**GLCE, D-glucuronyl C5-epimerase in Homo sapiens**

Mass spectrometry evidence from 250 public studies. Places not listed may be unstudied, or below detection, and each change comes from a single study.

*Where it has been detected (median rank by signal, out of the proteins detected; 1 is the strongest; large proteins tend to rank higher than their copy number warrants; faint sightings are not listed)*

- D283 Med cells — no. 1200 of 9600 (1 study)
- blood outgrowth endothelial cells — no. 1600 of 8300 (1 study)
- cardiac endothelial cells — no. 1800 of 8400 (1 study)
- EA.hy926 cells — no. 1800 of 7900 (2 studies, 1200 to 2400)
- kidney endothelial cells — no. 2000 of 8500 (1 study)
- lung endothelial cells — no. 2000 of 8500 (1 study)
- brain endothelial cells — no. 2200 of 8500 (1 study)
- COR-L24 cells — no. 2300 of 8500 (1 study)
- liver endothelial cells — no. 2300 of 8400 (1 study)
- aortic endothelial cells — no. 2000 of 6100 (2 studies, 1700 to 2200)
- LX-2 cells — no. 2200 of 7300 (2 studies, 2100 to 2300)
- PEO1 cells — no. 2100 of 6300 (1 study)
- platelets — no. 1600 of 3500 (4 studies, 980 to 2200)
- blood — no. 1600 of 3400 (1 study)
- A673 cells — no. 2200 of 6300 (1 study)
- TIG-3 cells — no. 2300 of 6700 (1 study)
- HUVEC — no. 2300 of 6500 (5 studies, 1800 to 4700)
- Purkinje cells — no. 1700 of 3400 (1 study)
- endothelial cells — no. 1900 of 4300 (1 study)
- intestinal organoid monolayers (Homo sapiens with microbial community) — no. 2300 of 6300 (1 study)
- medulloblastoma tumor — no. 2700 of 8300 (1 study)
- OVCAR-3 cells — no. 2600 of 7300 (1 study)
- endothelial colony forming cells — no. 2800 of 8300 (1 study)
- craniopharyngioma — no. 2200 of 5300 (1 study)
- glioblastoma cells — no. 2700 of 7200 (1 study)
- K029A cells — no. 2500 of 6300 (1 study)
- proximal tubular epithelial cells — no. 2600 of 6400 (1 study)
- Merkel cell carcinoma xenograft tumor (Homo sapiens with Mus musculus) — no. 3400 of 11000 (1 study)
- internal thoracic artery endothelial cells — no. 1900 of 3000 (1 study)
- Flp-In T-REx 293 cells — no. 3100 of 8300 (1 study)
- medulloblastoma — no. 3000 of 7700 (2 studies, 2600 to 3400)
- LS180 cells — no. 3600 of 11000 (1 study)
- Ewing sarcoma cells — no. 2900 of 7300 (1 study)
- coronary artery endothelial cells — no. 2400 of 4800 (1 study)
- brain microvascular endothelial cells — no. 2800 of 6500 (2 studies, 2200 to 3400)
- Calu-3 cells — no. 3000 of 7400 (1 study)
- colon organoids — no. 3100 of 7500 (1 study)
- Calu-3 cells (Homo sapiens with Severe acute respiratory syndrome coronavirus 2) — no. 2800 of 5700 (2 studies, 2200 to 3300)
- OV231 cells — no. 3100 of 7200 (1 study)
- HEK293 Flp-In cells — no. 3500 of 8400 (1 study)
- giant cell tumor of bone cells — no. 3200 of 7000 (1 study)
- bile duct — no. 2600 of 4600 (1 study)
- liver — no. 3000 of 6300 (2 studies, 2300 to 3700)
- GP2d cells — no. 3000 of 6200 (1 study)
- metastatic pancreatic ductal adenocarcinoma tumor — no. 3200 of 7000 (1 study)
- LM2 cells — no. 3300 of 7400 (1 study)
- placenta barrier model — no. 3200 of 7000 (1 study)
- MRC-5 cells (Homo sapiens with Simian adenovirus Y25 with Severe acute respiratory syndrome coronavirus 2) — no. 3000 of 5900 (1 study)
- umbilical vein endothelial cells — no. 3000 of 5900 (3 studies, 2200 to 3200)
- colorectal cancer organoids — no. 3100 of 6300 (2 studies, 2500 to 3700)
- U-87 MG cells — no. 3400 of 7400 (1 study)
- Ewing sarcoma xenograft tumors (Homo sapiens with Mus musculus) — no. 3000 of 5600 (1 study)
- KM12 cells — no. 3300 of 6700 (1 study)
- MRC-5 cells — no. 3100 of 5900 (1 study)
- bone marrow mesenchymal stem cells — no. 3400 of 7100 (1 study)
- osteoblasts — no. 3400 of 7100 (1 study)
- iPSC-derived endothelial cells — no. 3300 of 6700 (1 study)
- HFFF2 cells (Homo sapiens with Human betaherpesvirus 5) — no. 3400 of 6800 (1 study)
- fibroblasts (Homo sapiens with Human betaherpesvirus 5) — no. 3400 of 6900 (1 study)
- articular chondrocytes — no. 3500 of 7200 (1 study)
- N/TERT-1 keratinocytes — no. 3400 of 6900 (1 study)
- dermal lymphatic endothelial cells — no. 2800 of 4600 (1 study)
- dermal microvascular endothelial cells — no. 3300 of 6500 (1 study)
- peripheral blood mononuclear cells — no. 3300 of 6300 (1 study)
- transplanted colon organoids — no. 3400 of 6700 (1 study)
- colon goblet cells — no. 3500 of 6800 (1 study)
- occipital artery — no. 2700 of 4200 (1 study)
- HMC3 cells — no. 3800 of 8100 (2 studies, 3300 to 4300)
- HFFF-TERT fibroblasts (Homo sapiens with human cytomegalovirus) — no. 3700 of 7300 (1 study)
- LS1034 cells — no. 3800 of 7900 (1 study)
- cerebral organoids — no. 3800 of 7500 (3 studies, 2300 to 5000)
- SaOS-2 cells — no. 3200 of 5400 (2 studies, 1900 to 4600)
- osteosarcoma cells — no. 3700 of 7100 (1 study)
- cholangiocytes — no. 3800 of 7500 (1 study)
- A549 cells — no. 3800 of 7300 (16 studies, middle half 3600 to 4400)
- lung — no. 4400 of 9800 (2 studies, 3300 to 5500)
- breast tumor — no. 3000 of 4600 (1 study)
- MDA-MB-231 cells — no. 3900 of 7700 (5 studies, 2600 to 5200)
- fibroblasts — no. 3900 of 7300 (3 studies, 3100 to 5100)
- 293T cells — no. 4000 of 7600 (1 study)
- BT-20 cells — no. 4100 of 8100 (1 study)
- 293T cells (Homo sapiens with Severe acute respiratory syndrome coronavirus 2) — no. 4000 of 7600 (1 study)
- HEK293T cells — no. 4200 of 8100 (5 studies, 3100 to 5700)
- PSN1 cells — no. 4400 of 8900 (1 study)
- NB1 cells — no. 4300 of 8300 (2 studies, 3900 to 4600)
- LPS141 cells — no. 3800 of 6600 (1 study)
- KYSE-270 cells — no. 4300 of 8300 (1 study)
- kidney — no. 3800 of 6400 (1 study)
- iPSC-derived dopaminergic neurons — no. 4400 of 8800 (1 study)
- enteroids — no. 3800 of 6300 (1 study)
- liver spheroids — no. 3700 of 5900 (1 study)
- DAOY cells — no. 4000 of 7000 (1 study)
- Caco-2 cells (Homo sapiens with Severe acute respiratory syndrome coronavirus 2) — no. 4100 of 7400 (1 study)
- Caco-2 cells — no. 4100 of 7400 (1 study)
- BT-549 cells — no. 4100 of 7200 (2 studies, 3400 to 4700)
- liver metastasis — no. 4000 of 7000 (1 study)
- HFFF2 cells — no. 3900 of 6700 (1 study)
- Huh7 cells (Homo sapiens with Severe acute respiratory syndrome coronavirus 2) — no. 4200 of 7600 (1 study)
- MFM223 and MDA-MB-231 cells — no. 4000 of 6900 (1 study)
- HAP1 cells — no. 4500 of 8500 (3 studies, 3700 to 5000)
- Flp-In 293 cells — no. 4200 of 7700 (1 study)
- T-REx-293 cells — no. 4600 of 8900 (1 study)
- A549-ACE2 cells (Homo sapiens with Severe acute respiratory syndrome coronavirus 2) — no. 3900 of 6300 (1 study)
- Ishikawa cells — no. 4000 of 6800 (1 study)
- HEK293 cells — no. 4400 of 7900 (12 studies, middle half 4000 to 5100)
- A549 cells (Homo sapiens with Influenza A virus) — no. 4600 of 8800 (2 studies)
- OV81.2 cells — no. 4200 of 7200 (1 study)
- A549-ACE2 cells — no. 4000 of 6300 (1 study)
- SUM159PT cells — no. 4100 of 6800 (2 studies, 3500 to 4800)
- HFFF-TERT fibroblasts (Homo sapiens with Human betaherpesvirus 5) — no. 4400 of 7800 (1 study)
- BE(2)-C cells — no. 4300 of 7400 (1 study)
- kidney tubular epithelial cells — no. 4800 of 9200 (1 study)
- pancreatic tumor — no. 4600 of 8200 (2 studies, 4100 to 5100)
- SU.86.86 cells — no. 4500 of 7900 (1 study)
- choroid plexus organoids — no. 4000 of 6300 (1 study)
- astrocytes (Homo sapiens with Severe acute respiratory syndrome coronavirus 2) — no. 3800 of 5600 (1 study)
- liver sinusoidal endothelial cells — no. 4200 of 6800 (1 study)
- prostate cancer organoids — no. 4300 of 7100 (1 study)
- iPSC-derived macrophages — no. 4900 of 9100 (1 study)
- PC-3 cells — no. 4500 of 7700 (2 studies, 3500 to 5500)
- HT-1080 cells — no. 4700 of 8500 (2 studies, 4300 to 5200)
- THP-1 macrophages — no. 4300 of 7100 (1 study)
- SW480 cells — no. 4300 of 7200 (4 studies, 2900 to 5500)
- U2OS cells — no. 4500 of 7700 (6 studies, 4000 to 6200)
- A549 cells (Homo sapiens with Simian adenovirus Y25 with Severe acute respiratory syndrome coronavirus 2) — no. 4100 of 6400 (1 study)
- iPSC-derived astrocytes — no. 4300 of 6900 (2 studies)
- astrocytes (Homo sapiens with Human immunodeficiency virus 1 with Severe acute respiratory syndrome coronavirus 2) — no. 3900 of 5600 (1 study)
- colorectal tumor — no. 4700 of 8000 (2 studies, 4000 to 5300)
- prefrontal cortex — no. 4800 of 8500 (1 study)
- A549-hACE2 cells — no. 4300 of 6700 (1 study)
- A549 cells (Homo sapiens with Human adenovirus C serotype 5) — no. 3900 of 5600 (1 study)
- adrenal gland — no. 4400 of 6900 (2 studies, 3700 to 5100)
- A549-hACE2 cells (Homo sapiens with Severe acute respiratory syndrome coronavirus 2) — no. 4300 of 6700 (1 study)
- GSC456 glioblastoma stem cells — no. 4400 of 7000 (1 study)
- patient-derived tumoroids — no. 4300 of 6600 (1 study)
- MCF7 cells — no. 4700 of 7800 (9 studies, middle half 3700 to 5300)
- Huh7 cells — no. 4600 of 7600 (5 studies, 3300 to 6200)
- TEX cells — no. 4400 of 6800 (1 study)
- 1321N1 cells — no. 5600 of 11000 (1 study)
- GAMG cells — no. 4500 of 7000 (2 studies, 4300 to 4700)
- MEL202 R625G-DEG cells — no. 4800 of 7900 (1 study)
- T47D cells — no. 4500 of 6900 (1 study)
- thoracic aorta — no. 4400 of 6800 (1 study)
- THP-1 macrophages (Homo sapiens with Vaccinia virus) — no. 4600 of 7200 (1 study)
- HCT116 cells — no. 4900 of 8100 (8 studies, middle half 4600 to 5100)
- 1BR3-hTERT cells — no. 4700 of 7400 (1 study)
- HepG2 cells — no. 4900 of 8000 (4 studies, 4500 to 5500)
- A431 cells — no. 4900 of 7900 (1 study)
- cancer-associated fibroblasts — no. 4400 of 6400 (1 study)
- mammary xenograft tumor (Homo sapiens with Mus musculus) — no. 5000 of 8100 (1 study)
- SK-MEL-28 cells — no. 5800 of 11000 (1 study)
- A375 cells — no. 5000 of 8100 (3 studies, 4600 to 5400)
- SW1463 cells — no. 5200 of 8600 (1 study)
- dermal fibroblasts — no. 4500 of 6400 (3 studies, 3800 to 5500)
- prostate cancer cells — no. 5600 of 9600 (1 study)
- WM239A cells — no. 4800 of 7100 (1 study)
- Huh7 cells (Homo sapiens with MERS coronavirus) — no. 4700 of 6900 (1 study)
- KM12C cells — no. 4700 of 6800 (1 study)
- gastric cancer cell lines — no. 5000 of 7500 (1 study)
- IMR-90 cells — no. 5000 of 7500 (1 study)
- SH-SY5Y cells — no. 5400 of 8900 (2 studies, 4600 to 6200)
- SNU-C5 cells (Homo sapiens with Escherichia coli) — no. 5500 of 9100 (1 study)
- hTERT RPE-1 cells — no. 4900 of 7100 (1 study)
- SNU-C5 cells — no. 5200 of 8000 (1 study)
- glioma stem cells — no. 4900 of 7000 (1 study)
- ovarian tumor — no. 5500 of 8900 (1 study)
- Mast97 cells — no. 5500 of 8700 (1 study)
- fibroblasts (Homo sapiens with Murine respirovirus) — no. 5100 of 7300 (1 study)
- valve interstitial cells — no. 5200 of 7600 (1 study)
- ARPE-19 cells — no. 5600 of 8300 (1 study)
- RC-K8 cells — no. 5400 of 7800 (1 study)
- HaCaT cells — no. 5600 of 8400 (1 study)
- SEM cells — no. 5600 of 8100 (1 study)
- NCI-H1975 cells — no. 5500 of 7900 (1 study)
- HT-29 cells — no. 6000 of 9100 (3 studies, 4400 to 6400)
- MDA-MB-468 cells — no. 6600 of 11000 (1 study)
- head and neck squamous cell carcinoma tumor — no. 6300 of 9200 (1 study)

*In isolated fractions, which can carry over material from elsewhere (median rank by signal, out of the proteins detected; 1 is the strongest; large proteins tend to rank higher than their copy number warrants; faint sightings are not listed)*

- A549 cells, early endosomes (Homo sapiens with Influenza A virus) — no. 670 of 7400 (1 study)
- metastatic melanoma tissue, extracellular vesicles — no. 940 of 6000 (1 study)
- SW480 cells, culture medium — no. 940 of 5100 (1 study)
- NGP cells, plasma membrane — no. 1500 of 5500 (1 study)
- A549 cells, late endosomes (Homo sapiens with Influenza A virus) — no. 2100 of 7200 (1 study)

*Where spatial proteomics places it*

- Golgi apparatus — U2OS cells, MRC-5 cells, fibroblasts
- golgi apparatus — Flp-In 293 cells, liver, HEK293 cells, SGBS adipocytes
- Golgi apparatus, including endosome and lysosome — HCC827 cells, MCF7 cells, NCI-H322 cells, U251 cells

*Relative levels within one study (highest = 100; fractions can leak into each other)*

- thyroid cancer cells 100, bone cancer cell lines 84, large intestine cancer cell lines 75, central nervous system cancer cell lines 54, down to haematopoietic and lymphoid cancer cell lines 22
- HCC70 cells 100, SK-BR-3 cells 73, BT-549 cells 70, MCF7 cells 69, down to HCC1569 cells 50
- TANOUE cells 100, COG-LL-355h cells 95, REH cells 82, SEM cells 81, down to BE-13 cells 26
- COR-L24 cells 100, KYSE-270 cells 28, SU.86.86 cells 23
- SK-N-AS cells 100, HEK293T cells 57, CAL-33 cells 50, Jurkat cells 27
- U2OS cells 100, RPE1 cells 78, HCT116 cells 78, HEK293T cells 57
- LPS141 cells 100, A431 cells 51, MCF7 cells 42, NCI-H1975 cells 35, down to Jurkat cells 13
- NCI-H1437 cells culture medium 100, NCI-H1975 cells culture medium 33, NCI-H23 cells culture medium 13
- fractions of HEK293T cells: REEP5-positive ER membrane vesicles 100, microsomes 32, whole 9
- fractions of MDA-MB-231 cells: motile vesicles 100, large extracellular vesicles 63, small extracellular vesicles 39, blebbisomes 32

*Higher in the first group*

- SARS-CoV-2 infection vs mock [primary human brain astrocytes cultured from healthy cortical tissue]: 1.6x (n=3)
- HIV-1 and SARS-CoV-2 co-infection vs mock [primary human brain astrocytes cultured from healthy cortical tissue]: 1.6x (n=3)
- STBD1 siRNA knockdown vs control siRNA [human clear cell renal cell carcinoma (ccRCC) cell line cells]: 1.9x (n=3)
- colorectal cancer tumor vs adjacent normal tissue [colon tissue from colorectal cancer patients]: 1.9x (n=45)
- 1% O2 vs 20% O2 for 7 days [primary human coronary artery endothelial cells cultured for 7 days]: 1.6x (n=5)
- 5 µM FRB44 vs untreated [patient-derived GNS166 glioma stem cells cultured as adherent neural stem cell cultures]: 1.5x (n=4)
- 5 µM FRB56 vs untreated [patient-derived GNS166 glioma stem cells cultured as adherent neural stem cell cultures]: 1.7x (n=4)
- YRDC knockdown vs control knockdown, both in high threonine medium [human GSC456 glioblastoma stem cells]: 1.4x (n=4)
- CB039 (24 h) vs DMSO [human HCT-116 colon cancer cells]: 1.5x (n=4)
- HA-tagged Orf9b expression vs mock, in TOM70 knockdown cells [human HEK293 cells grown on galactose medium]: quantified only in KD Orf9b (n=4)
- LYSET knockout vs wild type [lysosomes purified from human HEK293T cells]: 2.6x (n=3)
- ATG12 knockout vs wild type [human H9 embryonic stem cell-derived induced neurons at day 20 of differentiation]: 1.5x (n=4)
- day 3 of neuronal differentiation vs undifferentiated iPSCs [human KOLF2.1J iPSCs differentiated into neurons in culture]: 7.4x (n=5)
- compound T (48 h) vs DMSO [human LNCaP cells]: 1.8x (n=3)
- TGF-β1 (10 days) vs untreated [human MCF10A cells]: 1.4x (n=2)
- long-term estrogen deprivation vs parental regular medium [human MCF7 breast cancer cells]: 1.5x (n=3)
- compound T (48 h) vs DMSO [human PC3 cells]: 1.7x (n=3)
- CTCF degradation by IAA (48 h) vs untreated [human SEM B-cell acute lymphoblastic leukemia cells carrying an auxin-inducible degron on CTCF]: 1.3x (n=3)
- FT671 vs DMSO, undifferentiated [human SH-SY5Y neuroblastoma cells]: quantified only in Undiff FT671 (n=3)

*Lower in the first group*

- DZNep vs vehicle, mock-infected [human A549-ACE2 cells]: quantified only in mock vehicle (n=4)
- FLAG-UPF3A overexpression vs wild type [human HEK293 cells]: quantified only in wild type (n=4)
- hypoxia (1% O2, 1 week) vs normoxia (21% O2) [human HEK293 wild-type cells]: 1.8x (n=3)
- SARS-CoV infection (24 h) vs mock [human Huh7 hepatoma cells]: 2.1x (n=3)
- SARS-CoV infection (48 h) vs mock [human Huh7 hepatoma cells]: 1.5x (n=3)
- dengue virus 2 infection vs mock, in empty-vector control cells [human Huh7.5 hepatoma cells transduced with lentivirus]: 3.1x (n=5)
- iPSC 201B7 vs parental dermal fibroblasts [human induced pluripotent stem cells 201B7 vs human dermal fibroblasts HDF1388 in culture]: 5.1x (n=3)
- chronic BRAF-inhibitor resistant vs parental, both DMSO-treated [human K029A melanoma cells]: 1.8x (n=3)
- differentiation day 1 (24 h) vs proliferating myoblasts (day -1) [immortalized human KM155C25 skeletal muscle satellite cells]: 1.3x (n=3)
- differentiation day 3 (72 h) vs proliferating myoblasts (day -1) [immortalized human KM155C25 skeletal muscle satellite cells]: 1.4x (n=3)
- differentiation day 4 (96 h) vs proliferating myoblasts (day -1) [immortalized human KM155C25 skeletal muscle satellite cells]: 1.5x (n=3)
- hepatocellular carcinoma tumor vs adjacent non-tumor tissue [liver tissue from patients with hepatocellular carcinoma]: 5.2x (n=124)
- palbociclib (7 days) vs DMSO [serum-free culture medium of human MDA-MB-231 breast cancer cells]: 1.5x (n=3)
- differentiation for 10 days vs undifferentiated, wild type [human SH-SY5Y neuroblastoma cells]: 1.7x (n=3)
- CDS2 knockout vs control sgRNA [human SK-MEL-2 melanoma cells]: 1.8x (n=4)
- SW620 vs SW480 cells [human SW620 colorectal adenocarcinoma cells vs human SW480 colorectal adenocarcinoma cells]: 1.5x (n=3)
- 1 mM glyoxal (48 h) vs untreated [primary human umbilical vein endothelial cells (HUVEC) cultured in vitro]: 1.6x (n=4)
- reconditioning with whole blood vs decellularized [tissue-engineered human veins]: 1.5x (n=15)

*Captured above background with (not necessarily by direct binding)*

- FLAG-PLIN5 pull-down vs FLAG-β-Gal pull-down [anti-FLAG pull-downs from human AC16 cardiomyocytes]: quantified only in PLIN5 wt IP (n=3)
- FLAG-PLIN5(Δ461-463) pull-down vs FLAG-β-Gal pull-down [anti-FLAG pull-downs from human AC16 cardiomyocytes]: quantified only in PLIN5 Δ461-463 IP (n=3)
- TMEM192-3xHA vs TMEM192-2xFLAG IP, in parental cells [lysosome immunoprecipitations from human 293T cells expressing tagged TMEM192]: 4x (n=4)
- TMEM192-3xHA vs TMEM192-2xFLAG IP, in TECPR2 mutant cells [lysosome immunoprecipitations from human 293T cells expressing tagged TMEM192]: 4x (n=4)
- YnPal probe vs palmitic acid control [NeutrAvidin pull-downs of clicked lipid-probe-labelled proteins from human HEK293T cells]: quantified only in YnPal wild type (n=2)
- with hydroxylamine vs without hydroxylamine [acyl-biotin exchange pull-downs from human HEK293T cells]: 20x (n=2)
- 673A-Ald probe pull-down vs DMSO no-probe control [streptavidin pull-downs from human cells with doxycycline-induced NRAS Q61R expression after 14 days of senescence induction]: quantified only in 673A-Ald probe (n=4)

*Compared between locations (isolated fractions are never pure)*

- late vs early endosomes, infected without amphotericin B [Homo sapiens A549 cells]: 4.3x lower (n=3)
- blood outgrowth endothelial cells vs umbilical vein endothelial cells, both untreated [Homo sapiens]: 1.8x higher (n=3)
- nuclear vs cytoplasmic fraction, mock-infected [Homo sapiens foreskin fibroblasts]: 4.9x higher (n=3)
- immortalized HCMEC/D3 cells vs primary HBMVEC [Homo sapiens]: 2.7x lower (n=3)
- nuclear fraction vs cytoplasmic fraction [Homo sapiens HEK293F cells]: quantified only in nucleus input (n=4)
- MoVes vs small EVs [extracellular vesicles from human MDA-MB-231 breast cancer cells]: 2.7x higher (n=3)

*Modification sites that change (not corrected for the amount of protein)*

- S73 phosphorylation (O94923): monkeypox virus infection (24 h) vs mock [human foreskin fibroblast HFF-1 cells]: 1.5x higher (n=5)
- S73 phosphorylation (O94923): 10 µM ALGERNON (72 h) vs untreated [human U251 glioblastoma cells]: 1.8x lower (n=4)